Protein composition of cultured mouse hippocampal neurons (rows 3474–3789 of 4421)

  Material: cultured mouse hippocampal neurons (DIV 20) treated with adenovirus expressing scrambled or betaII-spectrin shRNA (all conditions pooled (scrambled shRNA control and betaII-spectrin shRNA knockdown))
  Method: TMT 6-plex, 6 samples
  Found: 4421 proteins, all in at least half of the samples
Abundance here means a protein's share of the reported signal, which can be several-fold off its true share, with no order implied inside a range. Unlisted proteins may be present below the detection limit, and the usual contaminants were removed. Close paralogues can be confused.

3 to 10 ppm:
  Aars2, Alanine--tRNA ligase, mitochondrial
  Abca2, ATP-binding cassette sub-family A member 2
  Abcc8, ATP-binding cassette, sub-family C (CFTR/MRP), member 8
  Abcg2, Broad substrate specificity ATP-binding cassette transporter ABCG2
  Ablim2, Actin-binding LIM protein 2
  Ablim3, Actin-binding LIM protein 3
  Acad12, Acyl-Coenzyme A dehydrogenase family, member 12
  Acin1, Apoptotic chromatin condensation inducer in the nucleus
  Acox1, Peroxisomal acyl-coenzyme A oxidase 1
  Adam9, Disintegrin and metalloproteinase domain-containing protein 9
  Adck1, AarF domain-containing protein kinase 1
  Ago1, Protein argonaute-1
  Aig1, Androgen-induced gene 1 protein
  Anapc5, Anaphase-promoting complex subunit 5
  Anapc7, Anaphase-promoting complex subunit 7
  Ankib1, Ankyrin repeat and IBR domain-containing protein 1
  Ankrd34a, ANK_REP_REGION domain-containing protein
  Ano8, Anoctamin-8
  Ap3b1, AP-3 complex subunit beta-1
  Arhgap44, Rho GTPase-activating protein 44
  Asap2, Arf-GAP with SH3 domain, ANK repeat and PH domain-containing protein 2
  Ascc3, Activating signal cointegrator 1 complex subunit 3
  Atg13, Autophagy-related protein 13
  Atg5, Autophagy protein 5
  Atg9a, Autophagy-related protein 9A
  Atrx, Transcriptional regulator ATRX
  Bckdhb, 2-oxoisovalerate dehydrogenase subunit beta, mitochondrial
  Becn1, Beclin-1
  Bltp1, Bridge-like lipid transfer protein family member 1
  Brd3, Bromodomain-containing protein 3
  Cab39l, Calcium-binding protein 39-like
  Cacna1c, Voltage-dependent L-type calcium channel subunit alpha-1C
  Casc3, Protein CASC3
  Castor2, Cytosolic arginine sensor for mTORC1 subunit 2
  Ccdc92, Coiled-coil domain-containing protein 92
  Ccm2, Cerebral cavernous malformations protein 2 homolog
  Cdc23, Cell division cycle protein 23 homolog
  Cdkn2aip, CDKN2A-interacting protein
  Celsr2, Cadherin EGF LAG seven-pass G-type receptor 2
  Celsr3, Cadherin EGF LAG seven-pass G-type receptor 3
  Cfap36, Cilia- and flagella-associated protein 36
  Cit, Citron Rho-interacting kinase
  Clec16a, Protein CLEC16A
  Cnnm1, Metal transporter CNNM1
  Cnot4, CCR4-NOT transcription complex subunit 4
  Commd3, COMM domain-containing protein 3
  Commd5, COMM domain-containing protein 5
  Commd9, COMM domain-containing protein 9
  Copz1, Coatomer subunit zeta-1
  Coq8a, Atypical kinase COQ8A, mitochondrial
  Cox20, Cytochrome c oxidase assembly protein COX20, mitochondrial
  Cpeb4, Cytoplasmic polyadenylation element-binding protein 4
  Cpne5, Copine-5
  Cryl1, Lambda-crystallin homolog
  Ctnna1, Catenin alpha-1
  Cttnbp2nl, CTTNBP2 N-terminal-like protein
  Cwc15, Spliceosome-associated protein CWC15 homolog
  Cygb, Cytoglobin
  Cyld, Ubiquitin carboxyl-terminal hydrolase CYLD
  Cyth2, Cytohesin-2
  Ddx19b, RNA helicase
  Dgkq, Diacylglycerol kinase theta
  Dglucy, D-glutamate cyclase, mitochondrial
  Dnaja4, DnaJ homolog subfamily A member 4
  Dnajb12, DnaJ homolog subfamily B member 12
  Dnajb2, DnaJ homolog subfamily B member 2
  Dtd2, D-aminoacyl-tRNA deacylase 2
  Dus3l, tRNA-dihydrouridine(47) synthase [NAD(P)(+)]-like
  Ears2, Nondiscriminating glutamyl-tRNA synthetase EARS2, mitochondrial
  Eml1, Echinoderm microtubule-associated protein-like 1
  Epha5, Ephrin type-A receptor 5
  Ephb3, Ephrin type-B receptor 3
  Eps8, Epidermal growth factor receptor kinase substrate 8
  Ergic2, Endoplasmic reticulum-Golgi intermediate compartment protein 2
  Erlin1, Erlin-1
  Ethe1, Persulfide dioxygenase ETHE1, mitochondrial
  Extl2, Exostosin-like 2
  Fam3c, Protein FAM3C
  Fam91a1, Protein FAM91A1
  Fam98a, Protein FAM98A
  Fbll1, RNA 2'-O-methyltransferase FBLL1
  Fbln1, Fibulin-1
  Fermt2, Fermitin family homolog 2
  Fgd1, FYVE, RhoGEF and PH domain-containing protein 1
  Fgf13, Fibroblast growth factor 13
  Flna, Filamin-A
  Fmnl1, Formin-like protein 1
  Fn3k, Fructosamine-3-kinase
  Frmpd4, FERM and PDZ domain-containing protein 4
  Fryl, FRY-like transcription coactivator
  Fto, Alpha-ketoglutarate-dependent dioxygenase FTO
  Fubp3, Far upstream element (FUSE)-binding protein 3
  Gba2, Non-lysosomal glucosylceramidase
  Gfod1, Glucose-fructose oxidoreductase domain-containing protein 1
  Gid8, Glucose-induced degradation protein 8 homolog
  Gigyf2, GRB10-interacting GYF protein 2
  Git2, ARF GTPase-activating protein GIT2
  Gmds, GDP-mannose 4,6 dehydratase
  Gna14, Guanine nucleotide-binding protein subunit alpha-14
  Golga1, Golgin subfamily A member 1
  Golga7, Golgin subfamily A member 7
  Gpaa1, GPI-anchor transamidase component GPAA1
  Gramd1a, Protein Aster-A
  Gramd4, GRAM domain-containing protein 4
  Grhpr, Glyoxylate reductase/hydroxypyruvate reductase
  Grk3, G protein-coupled receptor kinase 3
  Grm2, Metabotropic glutamate receptor 2
  Gsn, Gelsolin
  Gstm2, Glutathione S-transferase Mu 2
  Gtf2b, Transcription initiation factor IIB
  Gtf2f2, General transcription factor IIF subunit 2
  Gtf2i, General transcription factor II-I
  Gtpbp1, GTP-binding protein 1
  H2ax, Histone H2AX
  Hbs1l, HBS1-like protein
  Hdac9, Histone deacetylase 9
  Heatr5b, HEAT repeat-containing protein 5B
  Hmbs, Porphobilinogen deaminase
  Ift22, Intraflagellar transport protein 22 homolog
  Ildr2, Immunoglobulin-like domain-containing receptor 2
  Ilk, Scaffold protein ILK
  Ilkap, Integrin-linked kinase-associated serine/threonine phosphatase 2C
  Inpp5j, Phosphatidylinositol 4,5-bisphosphate 5-phosphatase A
  Ipo4, Importin-4
  Iqsec3, IQ motif and SEC7 domain-containing protein 3
  Itga3, Integrin alpha-3
  Kcmf1, E3 ubiquitin-protein ligase KCMF1
  Kcna3, Potassium voltage-gated channel subfamily A member 3
  Kcnj4, Inward rectifier potassium channel 4
  Kcnk10, Potassium channel subfamily K member 10
  Kctd12b, BTB domain-containing protein
  Kiaa0319l, Dyslexia-associated protein KIAA0319-like protein
  Klc4, Kinesin light chain 4
  Kndc1, Kinase non-catalytic C-lobe domain-containing protein 1
  Letmd1, LETM1 domain-containing protein 1
  Lims1, LIM and senescent cell antigen-like-containing domain protein 1
  Lin7b, Protein lin-7 homolog B
  Lmna, Prelamin-A/C
  Lrfn1, Leucine-rich repeat and fibronectin type III domain-containing protein 1
  Lrfn2, Leucine-rich repeat and fibronectin type-III domain-containing protein 2
  Lrp1b, Low-density lipoprotein receptor-related protein 1B
  Lrrc40, Leucine-rich repeat-containing protein 40
  Lrrc8d, Volume-regulated anion channel subunit LRRC8D
  Lrrfip1, Leucine-rich repeat flightless-interacting protein 1
  Lrrtm1, Leucine-rich repeat transmembrane neuronal protein 1
  Lsm14b, Protein LSM14 homolog B
  Luc7l2, Putative RNA-binding protein Luc7-like 2
  Magi3, Membrane-associated guanylate kinase, WW and PDZ domain-containing protein 3
  Magohb, Protein mago nashi homolog 2
  Mbnl1, Muscleblind-like protein 1
  Mcf2l, Guanine nucleotide exchange factor DBS
  Mcts2, Malignant T-cell-amplified sequence 2
  MGI:1917841, Protein Njmu-R1
  MGI:1920717, Mitochondrial protein C2orf69 homolog
  MGI:3607716, Protein C3orf33 homolog
  Minpp1, Multiple inositol polyphosphate phosphatase 1
  Mix23, Protein MIX23
  Mpi, Mannose-6-phosphate isomerase
  Mrpl13, Large ribosomal subunit protein uL13m
  Mrpl27, Large ribosomal subunit protein bL27m
  Mrpl51, Large ribosomal subunit protein mL51
  Mrrf, Ribosome-recycling factor, mitochondrial
  Msi2, RNA-binding protein Musashi homolog 2
  Mterf2, Transcription termination factor 2, mitochondrial
  Mtfr1l, Mitochondrial fission regulator 1-like
  Mtmr12, Myotubularin-related protein 12
  Mtmr2, Phosphatidylinositol-3,5-bisphosphate 3-phosphatase MTMR2
  Mtnd1, NADH-ubiquinone oxidoreductase chain 1
  Mtss2, Protein MTSS 2
  Mycbp2, E3 ubiquitin-protein ligase MYCBP2
  Naa30, N-alpha-acetyltransferase 30
  Necab1, N-terminal EF-hand calcium-binding protein 1
  Nelfa, Negative elongation factor A
  Niban2, Protein Niban 2
  Nlgn1, Neuroligin-1
  Nop58, Nucleolar protein 58
  Nt5c3a, Cytosolic 5'-nucleotidase 3A
  Nub1, NEDD8 ultimate buster 1
  Nyap2, Neuronal tyrosine-phosphorylated phosphoinositide-3-kinase adapter 2
  Ogfrl1, Opioid growth factor receptor-like protein 1
  Optn, Optineurin
  Osbpl6, Oxysterol-binding protein-related protein 6
  Osbpl9, Oxysterol-binding protein-related protein 9
  Otud7a, OTU domain-containing protein 7A
  Oxa1l, Mitochondrial inner membrane protein OXA1L
  Pacc1, Proton-activated chloride channel
  Pank4, 4'-phosphopantetheine phosphatase
  Pars2, Probable proline--tRNA ligase, mitochondrial
  Parva, Alpha-parvin
  Pcbd2, Pterin-4-alpha-carbinolamine dehydratase 2
  Pcdhb9, Protocadherin beta 9
  Pcm1, Pericentriolar material 1 protein
  Pdcl3, Phosducin-like protein 3
  Pde4b, Phosphodiesterase
  Pdp2, [Pyruvate dehydrogenase [acetyl-transferring]]-phosphatase 2, mitochondrial
  Pdxdc1, Pyridoxal-dependent decarboxylase domain-containing protein 1
  Pelo, Protein pelota homolog
  Pgm3, Phosphoacetylglucosamine mutase
  Phldb1, Pleckstrin homology-like domain family B member 1
  Pisd, Phosphatidylserine decarboxylase proenzyme, mitochondrial
  Pla2g15, Lysosomal phospholipase A and acyltransferase
  Pla2g7, Platelet-activating factor acetylhydrolase
  Plekha5, Pleckstrin homology domain-containing, family A member 5
  Plpp3, Phospholipid phosphatase 3
  Plrg1, Pleiotropic regulator 1
  Pnpla6, Patatin-like phospholipase domain-containing protein 6
  Ppat, Amidophosphoribosyltransferase
  Ppig, Peptidyl-prolyl cis-trans isomerase G
  Ppih, Peptidyl-prolyl cis-trans isomerase H
  Ppp1r16a, Protein phosphatase 1 regulatory subunit 16A
  Ppp1r37, Protein phosphatase 1 regulatory subunit 37
  Ppp4r3a, Serine/threonine-protein phosphatase 4 regulatory subunit 3A
  Ppt2, Lysosomal thioesterase PPT2
  Pptc7, Protein phosphatase PTC7 homolog
  Prmt3, Protein arginine N-methyltransferase 3
  Prorp, Mitochondrial ribonuclease P catalytic subunit
  Prp4k, Serine/threonine-protein kinase PRP4 homolog
  Prpf4, U4/U6 small nuclear ribonucleoprotein Prp4
  Prpsap1, Phosphoribosyl pyrophosphate synthase-associated protein 1
  Ptk7, Inactive tyrosine-protein kinase 7
  Ptpn12, Tyrosine-protein phosphatase non-receptor type 12
  Ptprz1, Receptor-type tyrosine-protein phosphatase zeta
  Rab3d, Ras-related protein Rab-3D
  Rabgap1l, Rab GTPase-activating protein 1-like
  Rabl3, Rab-like protein 3
  Rbfox2, RNA binding protein fox-1 homolog 2
  Rbm15b, Putative RNA-binding protein 15B
  Reln, Reelin
  Rem2, GTP-binding protein REM 2
  Reps1, RalBP1-associated Eps domain-containing protein 1
  Rgs10, Regulator of G-protein signaling 10
  Rnf123, E3 ubiquitin-protein ligase RNF123
  Rprd1a, Regulation of nuclear pre-mRNA domain-containing protein 1A
  Rybp, RING1 and YY1-binding protein
  Samd14, Sterile alpha motif domain-containing protein 14
  Sap18, Histone deacetylase complex subunit SAP18
  Sbf2, Myotubularin-related protein 13
  Selenoo, Protein adenylyltransferase SelO, mitochondrial
  Sema4d, Semaphorin-4D
  Sfr1, Swi5-dependent recombination DNA repair protein 1 homolog
  Sfswap, Splicing factor, suppressor of white-apricot homolog
  Sgpl1, Sphingosine-1-phosphate lyase 1
  Sgpp1, Sphingosine-1-phosphate phosphatase 1
  Sgsm2, Small G protein signaling modulator 2
  Shank3, SH3 and multiple ankyrin repeat domains protein 3
  Sigmar1, Sigma non-opioid intracellular receptor 1
  Slc2a1, Solute carrier family 2, facilitated glucose transporter member 1
  Slc45a1, Proton-associated sugar transporter A
  Slc4a3, Anion exchange protein 3
  Slc6a6, Sodium- and chloride-dependent taurine transporter
  Smad4, Mothers against decapentaplegic homolog 4
  Sntb2, Beta-2-syntrophin
  Snx10, Sorting nexin-10
  Snx17, Sorting nexin-17
  Snx18, Sorting nexin-18
  Snx19, Sorting nexin-19
  Spart, Spartin
  Spns1, Protein spinster homolog 1
  Spta1, Spectrin alpha chain, erythrocytic 1
  Sra1, Steroid receptor RNA activator 1
  Srp14, Signal recognition particle 14 kDa protein
  Srsf7, Serine/arginine-rich splicing factor 7
  Stat1, Signal transducer and activator of transcription 1
  Stau1, Double-stranded RNA-binding protein Staufen homolog 1
  Stau2, Double-stranded RNA-binding protein Staufen homolog 2
  Stim2, Stromal interaction molecule 2
  Stk38, Serine/threonine-protein kinase 38
  Stx16, Syntaxin-16
  Sugp1, SURP and G-patch domain-containing protein 1
  Sytl5, Synaptotagmin-like protein 5
  Tagln2, Transgelin-2
  Tbc1d10a, TBC1 domain family member 10A
  Tbc1d15, TBC1 domain family member 15
  Tbc1d22a, TBC1 domain family member 22A
  Tbc1d22b, Rab-GAP TBC domain-containing protein
  Tbc1d5, TBC1 domain family member 5
  Tbc1d8b, TBC1 domain family member 8B
  Tbcc, Tubulin-specific chaperone C
  Tbce, Tubulin-specific chaperone E
  Tbck, TBC domain-containing protein kinase-like protein
  Tesc, Calcineurin B homologous protein 3
  Thoc5, THO complex subunit 5 homolog
  Tiam1, Rho guanine nucleotide exchange factor TIAM1
  Tjp1, Tight junction protein 1
  Tmcc2, Transmembrane and coiled-coil domains protein 2
  Tmem132b, Transmembrane protein 132B
  Tmem198, Transmembrane protein 198
  Tnfrsf21, Tumor necrosis factor receptor superfamily member 21
  Tor1aip1, Torsin-1A-interacting protein 1
  Tpmt, Thiopurine S-methyltransferase
  Tra2a, Transformer-2 protein homolog alpha
  Trappc6b, Trafficking protein particle complex subunit 6B
  Trir, Telomerase RNA component interacting RNase
  Trmt10c, tRNA methyltransferase 10 homolog C
  Trmt112, Multifunctional methyltransferase subunit TRM112-like protein
  Ttl, Tubulin--tyrosine ligase
  Txndc9, Thioredoxin domain-containing protein 9
  Ubap1, Ubiquitin-associated protein 1
  Ube2z, Ubiquitin-conjugating enzyme E2 Z
  Ubl7, Ubiquitin-like protein 7
  Ubp1, Upstream-binding protein 1
  Ubxn2b, UBX domain-containing protein 2B
  Uggt2, UDP-glucose glycoprotein glucosyltransferase 2
  Upf3b, Smg4_UPF3 domain-containing protein
  Urod, Uroporphyrinogen decarboxylase
  Vezt, Vezatin
  Vldlr, Very low-density lipoprotein receptor
  Washc1, WASH complex subunit 1
  Washc5, WASH complex subunit 5
  Wbp11, WW domain-binding protein 11
  Wdr18, WD repeat-containing protein 18
  Wdr5, WD repeat-containing protein 5
  Xrn1, 5'-3' exoribonuclease 1
  Zfand2b, AN1-type zinc finger protein 2B
  Znf326, DBIRD complex subunit ZNF326
  Znf598, E3 ubiquitin-protein ligase ZNF598